# ROCK2 (Rho-associated protein kinase), Macaca fascicularis

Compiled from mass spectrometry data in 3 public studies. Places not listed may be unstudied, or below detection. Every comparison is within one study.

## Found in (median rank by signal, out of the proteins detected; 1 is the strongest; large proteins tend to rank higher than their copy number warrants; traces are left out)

- cerebral cortex	no. 480 of 5300 (1 study)
- spinal cord	no. 1100 of 5200 (1 study)
- liver	no. 2000 of 4300 (1 study)

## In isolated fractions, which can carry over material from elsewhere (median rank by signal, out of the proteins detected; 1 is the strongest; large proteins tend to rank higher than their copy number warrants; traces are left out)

- cerebral cortex, synaptosomes	no. 1100 of 7900 (1 study)